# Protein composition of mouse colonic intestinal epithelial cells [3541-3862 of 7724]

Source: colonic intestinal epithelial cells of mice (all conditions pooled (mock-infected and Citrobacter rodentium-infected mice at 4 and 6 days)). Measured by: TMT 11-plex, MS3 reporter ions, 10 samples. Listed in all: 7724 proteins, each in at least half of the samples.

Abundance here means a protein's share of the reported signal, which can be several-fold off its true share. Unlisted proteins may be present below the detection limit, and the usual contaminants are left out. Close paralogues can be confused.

| Gene | Accession | Description | Amount (ppm) |
| --- | --- | --- | --- |
| Rbm8a | Q9CWZ3 | RNA-binding protein 8A | 68 |
| Mrps23 | Q8VE22 | Small ribosomal subunit protein mS23 | 68 |
| Slc44a4 | Q91VA1 | Choline transporter-like protein 4 | 68 |
| Dnajc21 | E9Q8D0 | DnaJ homolog subfamily C member 21 | 68 |
| Mrpl21 | Q9D1N9 | Large ribosomal subunit protein bL21m | 68 |
| Clcn3 | P51791 | H(+)/Cl(-) exchange transporter 3 | 68 |
| Camk1d | Q8BW96 | Calcium/calmodulin-dependent protein kinase type 1D | 68 |
| Aip | O08915 | AH receptor-interacting protein | 68 |
| Psmb10 | O35955 | Proteasome subunit beta type-10 | 68 |
| Zyx | Q62523 | Zyxin | 68 |
| Zmat2 | Q9CPW7 | Zinc finger matrin-type protein 2 | 68 |
| IntS13 | Q8QZV7 | Integrator complex subunit 13 | 68 |
| Cacul1 | Q8R0X2 | CDK2-associated and cullin domain-containing protein 1 | 68 |
| Git1 | Q68FF6 | ARF GTPase-activating protein GIT1 | 68 |
| Nae1 | Q8VBW6 | NEDD8-activating enzyme E1 regulatory subunit | 68 |
| Sra1 | Q80VJ2 | Steroid receptor RNA activator 1 | 68 |
| Atf7ip | Q7TT18 | Activating transcription factor 7-interacting protein 1 | 68 |
| Nagk | Q9QZ08 | N-acetyl-D-glucosamine kinase | 68 |
| Slain2 | Q8CI08 | SLAIN motif-containing protein 2 | 68 |
| Hscb | Q8K3A0 | Iron-sulfur cluster co-chaperone protein HscB | 68 |
| Racgap1 | Q9WVM1 | Rac GTPase-activating protein 1 | 68 |
| Sash1 | P59808 | SAM and SH3 domain-containing protein 1 | 67 |
| Pde3a | Q9Z0X4 | cGMP-inhibited 3',5'-cyclic phosphodiesterase 3A | 67 |
| Ptprj | Q64455 | Receptor-type tyrosine-protein phosphatase eta | 67 |
| Cnpy4 | Q8BQ47 | Protein canopy homolog 4 | 67 |
| Ccdc86 | Q9JJ89 | Coiled-coil domain-containing protein 86 | 67 |
| Kpna1 | Q60960 | Importin subunit alpha-5 | 67 |
| Pfkm | P47857 | ATP-dependent 6-phosphofructokinase, muscle type | 67 |
| Dcun1d1 | Q9QZ73 | DCN1-like protein 1 | 67 |
| Exd2 | Q8VEG4 | Exonuclease 3'-5' domain-containing protein 2 | 67 |
| Gmfg | Q9ERL7 | Glia maturation factor gamma | 67 |
| Slc25a35 | Q5SWT3 | Solute carrier family 25 member 35 | 67 |
| Fbxo38 | Q8BMI0 | F-box only protein 38 | 67 |
| Prorp | Q8JZY4 | Mitochondrial ribonuclease P catalytic subunit | 67 |
| Dhrs13 | Q5SS80 | Dehydrogenase/reductase SDR family member 13 | 67 |
| Hsbp1 | Q9CQZ1 | Heat shock factor-binding protein 1 | 67 |
| Triap1 | Q9D8Z2 | TP53-regulated inhibitor of apoptosis 1 | 67 |
| H1-3 | P43277 | Histone H1.3 | 67 |
| Ttc27 | Q8CD92 | Tetratricopeptide repeat protein 27 | 67 |
| Taco1 | Q8K0Z7 | Translational activator of cytochrome c oxidase 1 | 67 |
| Man2b2 | O54782 | Epididymis-specific alpha-mannosidase | 67 |
| Sdr39u1 | Q5M8N4 | Epimerase family protein SDR39U1 | 67 |
| Trp53i11 | Q4QQM4 | Tumor protein p53-inducible protein 11 | 67 |
| Fam114a2 | Q8VE88 | Protein FAM114A2 | 67 |
| Ern1 | Q9EQY0 | Serine/threonine-protein kinase/endoribonuclease IRE1 | 67 |
| Cyth2 | P63034 | Cytohesin-2 | 67 |
| Man2c1 | Q91W89 | Alpha-mannosidase 2C1 | 67 |
| Ctbs | Q8R242 | Di-N-acetylchitobiase | 67 |
| Rdh13 | Q8CEE7 | Retinol dehydrogenase 13 | 67 |
| Nt5c2 | Q3V1L4 | Cytosolic purine 5'-nucleotidase | 67 |
| Stk3 | Q9JI10 | Serine/threonine-protein kinase 3 | 67 |
| Irf2bp1 | Q8R3Y8 | Interferon regulatory factor 2-binding protein 1 | 67 |
| Nol9 | Q3TZX8 | Polynucleotide 5'-hydroxyl-kinase NOL9 | 67 |
| Ephb4 | P54761 | Ephrin type-B receptor 4 | 67 |
| Gpr108 | Q91WD0 | Protein GPR108 | 67 |
| Kifc1 | Q9QWT9 | Kinesin-like protein KIFC1 | 67 |
| Bmal1 | Q9WTL8 | Basic helix-loop-helix ARNT-like protein 1 | 67 |
| Pofut1 | Q91ZW2 | GDP-fucose protein O-fucosyltransferase 1 | 67 |
| Med13 | Q5SWW4 | Mediator of RNA polymerase II transcription subunit 13 | 67 |
| Rel | P15307 | Proto-oncogene c-Rel | 66 |
| Chchd4 | Q8VEA4 | Mitochondrial intermembrane space import and assembly protein 40 | 66 |
| Polr2e | Q80UW8 | DNA-directed RNA polymerases I, II, and III subunit RPABC1 | 66 |
| Ceacam20 | Q9D2Z1 | Cell adhesion molecule CEACAM20 | 66 |
| Rexo4 | Q6PAQ4 | RNA exonuclease 4 | 66 |
| Madd | Q80U28 | MAP kinase-activating death domain protein | 66 |
| Ythdf2 | Q91YT7 | YTH domain-containing family protein 2 | 66 |
| Nisch | Q80TM9 | Nischarin | 66 |
| Cd2bp2 | Q9CWK3 | CD2 antigen cytoplasmic tail-binding protein 2 | 66 |
| Tpmt | O55060 | Thiopurine S-methyltransferase | 66 |
| Kif20b | Q80WE4 | Kinesin-like protein KIF20B | 66 |
| Anpep | P97449 | Aminopeptidase N | 66 |
| Ptk6 | Q64434 | Protein-tyrosine kinase 6 | 66 |
| Tmem236 | A2ARJ3 | Transmembrane protein 236 | 66 |
| Thoc7 | Q7TMY4 | THO complex subunit 7 homolog | 66 |
| Coa7 | Q921H9 | Cytochrome c oxidase assembly factor 7 | 66 |
| Capns1 | O88456 | Calpain small subunit 1 | 66 |
| Aup1 | P70295 | Lipid droplet-regulating VLDL assembly factor AUP1 | 66 |
| Atp5f1d | Q9D3D9 | ATP synthase F(1) complex subunit delta, mitochondrial | 66 |
| Serpina3k | P07759 | Serine protease inhibitor A3K | 66 |
| Tubgcp2 | Q921G8 | Gamma-tubulin complex component 2 | 66 |
| Dpp7 | Q9ET22 | Dipeptidyl peptidase 2 | 66 |
| Jpt2 | Q6PGH2 | Jupiter microtubule associated homolog 2 | 66 |
| Lyrm4 | Q8K215 | LYR motif-containing protein 4 | 66 |
| Mrpl24 | Q9CQ06 | Large ribosomal subunit protein uL24m | 66 |
| Mcur1 | Q9CXD6 | Mitochondrial calcium uniporter regulator 1 | 65 |
| Tmem30a | Q8VEK0 | Cell cycle control protein 50A | 65 |
| Foxp1 | P58462 | Forkhead box protein P1 | 65 |
| Prim1 | P20664 | DNA primase small subunit | 65 |
| Bsdc1 | Q80Y55 | BSD domain-containing protein 1 | 65 |
| Phkb | Q7TSH2 | Phosphorylase b kinase regulatory subunit beta | 65 |
| Atp1b3 | P97370 | Sodium/potassium-transporting ATPase subunit beta-3 | 65 |
| Syne1 | Q6ZWR6 | Nesprin-1 | 65 |
| Il10rb | Q61190 | Interleukin-10 receptor subunit beta | 65 |
| Grk6 | O70293 | G protein-coupled receptor kinase 6 | 65 |
| Usp48 | Q3V0C5 | Ubiquitin carboxyl-terminal hydrolase 48 | 65 |
| Gtf2f2 | Q8R0A0 | General transcription factor IIF subunit 2 | 65 |
| Pdcd6 | P12815 | Programmed cell death protein 6 | 65 |
| Tnfaip8 | Q921Z5 | Tumor necrosis factor alpha-induced protein 8 | 65 |
| Sf3b6 | P59708 | Splicing factor 3B subunit 6 | 65 |
| Galk2 | Q68FH4 | N-acetylgalactosamine kinase | 65 |
| Fto | Q8BGW1 | Alpha-ketoglutarate-dependent dioxygenase FTO | 65 |
| Dazap1 | Q9JII5 | DAZ-associated protein 1 | 65 |
| Ndufa2 | Q9CQ75 | NADH dehydrogenase [ubiquinone] 1 alpha subcomplex subunit 2 | 65 |
| Eral1 | Q9CZU4 | GTPase Era, mitochondrial | 65 |
| Fndc3b | Q6NWW9 | Fibronectin type III domain-containing protein 3B | 65 |
| Xrcc1 | Q60596 | DNA repair protein XRCC1 | 65 |
| Slc5a8 | Q8BYF6 | Sodium-coupled monocarboxylate transporter 1 | 65 |
| Mrpl28 | Q9D1B9 | Large ribosomal subunit protein bL28m | 65 |
| Znf622 | Q91VY9 | Cytoplasmic 60S subunit biogenesis factor ZNF622 | 65 |
| Coasy | Q9DBL7 | Bifunctional coenzyme A synthase | 65 |
| Pan3 | Q640Q5 | PAN2-PAN3 deadenylation complex subunit Pan3 | 65 |
| Lman2l | P59481 | VIP36-like protein | 65 |
| Amacr | O09174 | Alpha-methylacyl-CoA racemase | 65 |
| Akr7a2 | Q8CG76 | Aflatoxin B1 aldehyde reductase member 2 | 65 |
| D2hgdh | Q8CIM3 | D-2-hydroxyglutarate dehydrogenase, mitochondrial | 65 |
| Gsdme | Q9Z2D3 | Gasdermin-E | 65 |
| Ank1 | Q02357 | Ankyrin-1 | 64 |
| Stard10 | Q9JMD3 | START domain-containing protein 10 | 64 |
| Tbc1d2b | Q3U0J8 | TBC1 domain family member 2B | 64 |
| Sec11c | Q9D8V7 | Signal peptidase complex catalytic subunit SEC11C | 64 |
| Pdcd2 | P46718 | Programmed cell death protein 2 | 64 |
| Sppl2a | Q9JJF9 | Signal peptide peptidase-like 2A | 64 |
| Rabl6 | Q5U3K5 | Rab-like protein 6 | 64 |
| Csnk2b | P67871 | Casein kinase II subunit beta | 64 |
| Itih2 | Q61703 | Inter-alpha-trypsin inhibitor heavy chain H2 | 64 |
| Pard3b | Q9CSB4 | Partitioning defective 3 homolog B | 64 |
| Ppp2r1b | Q7TNP2 | Serine/threonine-protein phosphatase 2A 65 kDa regulatory subunit A beta isoform | 64 |
| Alkbh5 | Q3TSG4 | RNA demethylase ALKBH5 | 64 |
| Cux1 | P53564 | Homeobox protein cut-like 1 | 64 |
| Sarnp | Q9D1J3 | SAP domain-containing ribonucleoprotein | 64 |
| Rasa4 | Q6PFQ7 | Ras GTPase-activating protein 4 | 64 |
| Akt1 | P31750 | RAC-alpha serine/threonine-protein kinase | 64 |
| Isg20 | Q9JL16 | Interferon-stimulated gene 20 kDa protein | 64 |
| Fam98b | Q80VD1 | Protein FAM98B | 64 |
| Psmd7 | P26516 | 26S proteasome non-ATPase regulatory subunit 7 | 64 |
| Tex2 | Q6ZPJ0 | Testis-expressed protein 2 | 64 |
| Crbn | Q8C7D2 | Protein cereblon | 64 |
| Utp11 | Q9CZJ1 | Probable U3 small nucleolar RNA-associated protein 11 | 64 |
| Ptpra | P18052 | Receptor-type tyrosine-protein phosphatase alpha | 64 |
| Smarcad1 | Q04692 | SWI/SNF-related matrix-associated actin-dependent regulator of chromatin subfamily A containing DEAD/H box 1 | 64 |
| Cd9 | P40240 | CD9 antigen | 64 |
| Gtf3c5 | Q8R2T8 | General transcription factor 3C polypeptide 5 | 64 |
| Kiaa2013 | Q91X21 | Uncharacterized protein KIAA2013 | 64 |
| Brk1 | Q91VR8 | Protein BRICK1 | 64 |
| Arrb1 | Q8BWG8 | Beta-arrestin-1 | 64 |
| Fbxo4 | Q8CHQ0 | F-box only protein 4 | 64 |
| Lsm2 | O35900 | U6 snRNA-associated Sm-like protein LSm2 | 64 |
| Bax | Q07813 | Apoptosis regulator BAX | 64 |
| Samd4b | Q80XS6 | Protein Smaug homolog 2 | 64 |
| Saa1 | P05366 | Serum amyloid A-1 protein | 64 |
| Pofut2 | Q8VHI3 | GDP-fucose protein O-fucosyltransferase 2 | 63 |
| Ncf4 | P97369 | Neutrophil cytosol factor 4 | 63 |
| Serpinh1 | P19324 | Serpin H1 | 63 |
| Comt | O88587 | Catechol O-methyltransferase | 63 |
| Esrp2 | Q8K0G8 | Epithelial splicing regulatory protein 2 | 63 |
| Dcakd | Q8BHC4 | Dephospho-CoA kinase domain-containing protein | 63 |
| Anapc5 | Q8BTZ4 | Anaphase-promoting complex subunit 5 | 63 |
| Arfrp1 | Q8BXL7 | ADP-ribosylation factor-related protein 1 | 63 |
| Phactr4 | Q501J7 | Phosphatase and actin regulator 4 | 63 |
| Ildr1 | Q8CBR1 | Immunoglobulin-like domain-containing receptor 1 | 63 |
| Eipr1 | Q8K0G5 | EARP and GARP complex-interacting protein 1 | 63 |
| Rheb | Q921J2 | GTP-binding protein Rheb | 63 |
| Usp3 | Q91W36 | Ubiquitin carboxyl-terminal hydrolase 3 | 63 |
| Tsc2 | Q61037 | Tuberin | 63 |
| Banf1 | O54962 | Barrier-to-autointegration factor | 63 |
| Vps39 | Q8R5L3 | Vam6/Vps39-like protein | 63 |
| Ankib1 | Q6ZPS6 | Ankyrin repeat and IBR domain-containing protein 1 | 63 |
| Tmem168 | Q91VX9 | Transmembrane protein 168 | 63 |
| Dhcr7 | O88455 | 7-dehydrocholesterol reductase | 63 |
| Nom1 | Q3UFM5 | Nucleolar MIF4G domain-containing protein 1 | 63 |
| Bach1 | P97302 | Transcription regulator protein BACH1 | 63 |
| Hspa13 | Q8BM72 | Heat shock 70 kDa protein 13 | 63 |
| Dusp3 | Q9D7X3 | Dual specificity protein phosphatase 3 | 63 |
| Cnn1 | Q08091 | Calponin-1 | 63 |
| Stxbp1 | O08599 | Syntaxin-binding protein 1 | 63 |
| Ifi30 | Q9ESY9 | Gamma-interferon-inducible lysosomal thiol reductase | 63 |
| Hira | Q61666 | Protein HIRA | 63 |
| S100a13 | P97352 | Protein S100-A13 | 63 |
| Wfs1 | P56695 | Wolframin | 63 |
| Cisd3 | B1AR13 | CDGSH iron-sulfur domain-containing protein 3, mitochondrial | 63 |
| Eif4enif1 | Q9EST3 | Eukaryotic translation initiation factor 4E transporter | 63 |
| Gbp3 | Q61107 | Guanylate-binding protein 3 | 63 |
| Ssh2 | Q5SW75 | Protein phosphatase Slingshot homolog 2 | 63 |
| Igsf3 | Q6ZQA6 | Immunoglobulin superfamily member 3 | 63 |
| Pi4k2b | Q8CBQ5 | Phosphatidylinositol 4-kinase type 2-beta | 62 |
| Mff | Q6PCP5 | Mitochondrial fission factor | 62 |
| Suz12 | Q80U70 | Polycomb protein Suz12 | 62 |
| Galns | Q571E4 | N-acetylgalactosamine-6-sulfatase | 62 |
| Iba57 | Q8CAK1 | Iron-sulfur cluster assembly factor IBA57, mitochondrial | 62 |
| Cpeb4 | Q7TN98 | Cytoplasmic polyadenylation element-binding protein 4 | 62 |
| Capn9 | Q9D805 | Calpain-9 | 62 |
| Cmip | Q9D486 | C-Maf-inducing protein | 62 |
| Nudt12 | Q9DCN1 | NAD-capped RNA hydrolase NUDT12 | 62 |
| Stxbp6 | Q8R3T5 | Syntaxin-binding protein 6 | 62 |
| Nck1 | Q99M51 | SH2/SH3 adapter protein Nck1 | 62 |
| Tbcb | Q9D1E6 | Tubulin-folding cofactor B | 62 |
| Sdc1 | P18828 | Syndecan-1 | 62 |
| Ftl1 | P29391 | Ferritin light chain 1 | 62 |
| Usp53 | P15975 | Ubiquitin carboxyl-terminal hydrolase 53 | 62 |
| Prkci | Q62074 | Protein kinase C iota type | 62 |
| Oxr1 | Q4KMM3 | Oxidation resistance protein 1 | 62 |
| Tbl1xr1 | Q8BHJ5 | F-box-like/WD repeat-containing protein TBL1XR1 | 62 |
| Srsf9 | Q9D0B0 | Serine/arginine-rich splicing factor 9 | 62 |
| Mrps24 | Q9CQV5 | Small ribosomal subunit protein uS3m | 62 |
| Rbl1 | Q64701 | Retinoblastoma-like protein 1 | 62 |
| Tkfc | Q8VC30 | Triokinase/FMN cyclase | 62 |
| Stxbp5 | Q8K400 | Syntaxin-binding protein 5 | 62 |
| Mettl17 | Q3U2U7 | Ribosome assembly protein METTL17, mitochondrial | 62 |
| Tmem63b | Q3TWI9 | Mechanosensitive cation channel TMEM63B | 62 |
| Ly6a | P05533 | Lymphocyte antigen 6A-2/6E-1 | 62 |
| Nmnat3 | Q99JR6 | Nicotinamide/nicotinic acid mononucleotide adenylyltransferase 3 | 62 |
| Ppm1l | Q8BHN0 | Protein phosphatase 1L | 62 |
| Ebag9 | Q9D0V7 | Receptor-binding cancer antigen expressed on SiSo cells | 62 |
| Ppt1 | O88531 | Palmitoyl-protein thioesterase 1 | 62 |
| Gpkow | Q56A08 | G-patch domain and KOW motifs-containing protein | 62 |
| Reg4 | Q9D8G5 | Regenerating islet-derived protein 4 | 62 |
| Cox7a2l | Q61387 | Cytochrome c oxidase subunit 7A2-like, mitochondrial | 62 |
| Smap | Q9R0P4 | Small acidic protein | 62 |
| Pter | Q60866 | N-acetyltaurine hydrolase | 62 |
| Rmnd1 | Q8CI78 | Required for meiotic nuclear division protein 1 homolog | 61 |
| Cep350 | E9Q309 | Centrosome-associated protein 350 | 61 |
| Dhrs11 | Q3U0B3 | Dehydrogenase/reductase SDR family member 11 | 61 |
| Slc5a1 | Q8C3K6 | Sodium/glucose cotransporter 1 | 61 |
| Kif20a | P97329 | Kinesin-like protein KIF20A | 61 |
| Pi4k2a | Q2TBE6 | Phosphatidylinositol 4-kinase type 2-alpha | 61 |
| Sigirr | Q9JLZ8 | Single Ig IL-1-related receptor | 61 |
| Akap10 | O88845 | A-kinase anchor protein 10, mitochondrial | 61 |
| Pgs1 | Q8BHF7 | CDP-diacylglycerol--glycerol-3-phosphate 3-phosphatidyltransferase, mitochondrial | 61 |
| Selenos | Q9BCZ4 | Selenoprotein S | 61 |
| Des | P31001 | Desmin | 61 |
| Kiaa0513 | Q8R0A7 | Uncharacterized protein KIAA0513 | 61 |
| Tomm5 | B1AXP6 | Mitochondrial import receptor subunit TOM5 homolog | 61 |
| Gpat4 | Q8K2C8 | Glycerol-3-phosphate acyltransferase 4 | 61 |
| Kdsr | Q6GV12 | 3-ketodihydrosphingosine reductase | 61 |
| Hsd17b8 | P50171 | (3R)-3-hydroxyacyl-CoA dehydrogenase | 61 |
| Pfdn6 | Q03958 | Prefoldin subunit 6 | 61 |
| Polr1b | P70700 | DNA-directed RNA polymerase I subunit RPA2 | 61 |
| Zc3hc1 | Q80YV2 | Zinc finger C3HC-type protein 1 | 61 |
| Smap1 | Q91VZ6 | Stromal membrane-associated protein 1 | 61 |
| Zbtb7b | Q64321 | Zinc finger and BTB domain-containing protein 7B | 61 |
| Foxred1 | Q3TQB2 | FAD-dependent oxidoreductase domain-containing protein 1 | 61 |
| Men1 | O88559 | Menin | 61 |
| Klc2 | O88448 | Kinesin light chain 2 | 61 |
| Ddx47 | Q9CWX9 | Probable ATP-dependent RNA helicase DDX47 | 61 |
| Wrnip1 | Q91XU0 | ATPase WRNIP1 | 61 |
| Ugt1a6 | Q64435 | UDP-glucuronosyltransferase 1A6 | 61 |
| Slc35a1 | Q61420 | CMP-sialic acid transporter | 61 |
| Cadps2 | Q8BYR5 | Calcium-dependent secretion activator 2 | 60 |
| Il18 | P70380 | Interleukin-18 | 60 |
| Tyms | P07607 | Thymidylate synthase | 60 |
| Mcee | Q9D1I5 | Methylmalonyl-CoA epimerase, mitochondrial | 60 |
| Btd | Q8CIF4 | Biotinidase | 60 |
| Bacc1 | Q9DCT6 | BPTF-associated chromatin complex component 1 | 60 |
| B3gnt5 | Q8BGY6 | Lactosylceramide 1,3-N-acetyl-beta-D-glucosaminyltransferase | 60 |
| Bltp3b | A2RSJ4 | Bridge-like lipid transfer protein family member 3B | 60 |
| Fgfbp1 | O70514 | Fibroblast growth factor-binding protein 1 | 60 |
| Dhx58 | Q99J87 | ATP-dependent RNA helicase DHX58 | 60 |
| Saal1 | Q9D2C2 | Protein SAAL1 | 60 |
| Bicdl2 | Q8CHW5 | BICD family-like cargo adapter 2 | 60 |
| Nmnat1 | Q9EPA7 | Nicotinamide/nicotinic acid mononucleotide adenylyltransferase 1 | 60 |
| Bcar3 | Q9QZK2 | Breast cancer anti-estrogen resistance protein 3 homolog | 60 |
| Ccdc124 | Q9D8X2 | Coiled-coil domain-containing protein 124 | 60 |
| Coq3 | Q8BMS4 | Ubiquinone biosynthesis O-methyltransferase, mitochondrial | 60 |
| F11r | O88792 | Junctional adhesion molecule A | 60 |
| Hpgd | Q8VCC1 | 15-hydroxyprostaglandin dehydrogenase [NAD(+)] | 60 |
| Pex26 | Q8BGI5 | Peroxisome assembly protein 26 | 60 |
| Tma16 | Q9CR02 | Translation machinery-associated protein 16 | 60 |
| Cox16 | Q9CR63 | Cytochrome c oxidase assembly protein COX16 homolog, mitochondrial | 60 |
| Adrm1 | Q9JKV1 | Proteasomal ubiquitin receptor ADRM1 | 60 |
| Sqstm1 | Q64337 | Sequestosome-1 | 60 |
| Lsr | Q99KG5 | Lipolysis-stimulated lipoprotein receptor | 60 |
| Fmn1 | Q05860 | Formin-1 | 60 |
| Sc5d | O88822 | Lathosterol oxidase | 60 |
| Dpp8 | Q80YA7 | Dipeptidyl peptidase 8 | 60 |
| Sap30bp | Q02614 | SAP30-binding protein | 60 |
| Mavs | Q8VCF0 | Mitochondrial antiviral-signaling protein | 60 |
| Saraf | Q8R3Q0 | Store-operated calcium entry-associated regulatory factor | 60 |
| Gtf2b | P62915 | Transcription initiation factor IIB | 60 |
| Nxpe4 | Q52KP5 | NXPE family member 4 | 60 |
| Lrch1 | P62046 | Leucine-rich repeat and calponin homology domain-containing protein 1 | 60 |
| Tor3a | Q9ER38 | Torsin-3A | 60 |
| Polr2c | P97760 | DNA-directed RNA polymerase II subunit RPB3 | 60 |
| Utp25 | Q8BTT6 | U3 small nucleolar RNA-associated protein 25 homolog | 59 |
| Lum | P51885 | Lumican | 59 |
| Maip1 | Q8BHE8 | m-AAA protease-interacting protein 1, mitochondrial | 59 |
| Mib1 | Q80SY4 | E3 ubiquitin-protein ligase MIB1 | 59 |
| Pex16 | Q91XC9 | Peroxisomal membrane protein PEX16 | 59 |
| Wdr74 | Q8VCG3 | WD repeat-containing protein 74 | 59 |
| Enpp1 | P06802 | Ectonucleotide pyrophosphatase/phosphodiesterase family member 1 | 59 |
| Noc2l | Q9WV70 | Nucleolar complex protein 2 homolog | 59 |
| Hexim1 | Q8R409 | Protein HEXIM1 | 59 |
| Mapkapk2 | P49138 | MAP kinase-activated protein kinase 2 | 59 |
| Thoc3 | Q8VE80 | THO complex subunit 3 | 59 |
| Trmt5 | Q9D0C4 | tRNA (guanine(37)-N(1))-methyltransferase | 59 |
| Lpin2 | Q99PI5 | Phosphatidate phosphatase LPIN2 | 59 |
| Arhgef18 | Q6P9R4 | Rho guanine nucleotide exchange factor 18 | 59 |
| Slc25a46 | Q9CQS4 | Mitochondrial outer membrane protein SLC25A46 | 59 |
| Slc67a1 | Q78KK3 | Solute carrier family 22 member 18 | 59 |
| Lsm12 | Q9D0R8 | Protein LSM12 | 59 |
| Ap3s1 | Q9DCR2 | AP-3 complex subunit sigma-1 | 59 |
| Taok1 | Q5F2E8 | Serine/threonine-protein kinase TAO1 | 59 |
| Kgd4 | Q9CQX8 | Alpha-ketoglutarate dehydrogenase component 4 | 59 |
| Lmbrd2 | Q8C561 | G-protein coupled receptor-associated protein LMBRD2 | 59 |
| Ccnk | O88874 | Cyclin-K | 59 |
| Fa2h | Q5MPP0 | Fatty acid 2-hydroxylase | 59 |
| Antxr2 | Q6DFX2 | Anthrax toxin receptor 2 | 59 |
| Fmo5 | P97872 | Flavin-containing monooxygenase 5 | 59 |
| Snrpa1 | P57784 | U2 small nuclear ribonucleoprotein A' | 59 |
| Tspan14 | Q8QZY6 | Tetraspanin-14 | 59 |
| Plod3 | Q9R0E1 | Multifunctional procollagen lysine hydroxylase and glycosyltransferase LH3 | 59 |
| Babam2 | Q8K3W0 | BRISC and BRCA1-A complex member 2 | 59 |
| Grwd1 | Q810D6 | Glutamate-rich WD repeat-containing protein 1 | 59 |
| Cdkal1 | Q91WE6 | Threonylcarbamoyladenosine tRNA methylthiotransferase | 59 |
| Srp14 | P16254 | Signal recognition particle 14 kDa protein | 59 |
| Mboat1 | Q8BH98 | Membrane-bound glycerophospholipid O-acyltransferase 1 | 58 |
| Prrc2b | Q7TPM1 | Protein PRRC2B | 58 |
| Rchy1 | Q9CR50 | RING finger and CHY zinc finger domain-containing protein 1 | 58 |
| Pik3ca | P42337 | Phosphatidylinositol 4,5-bisphosphate 3-kinase catalytic subunit alpha isoform | 58 |
| Bltp1 | A2AAE1 | Bridge-like lipid transfer protein family member 1 | 58 |
| Tbce | Q8CIV8 | Tubulin-specific chaperone E | 58 |
| Chst4 | Q9R1I1 | Carbohydrate sulfotransferase 4 | 58 |
| Fkbp9 | Q9Z247 | Peptidyl-prolyl cis-trans isomerase FKBP9 | 58 |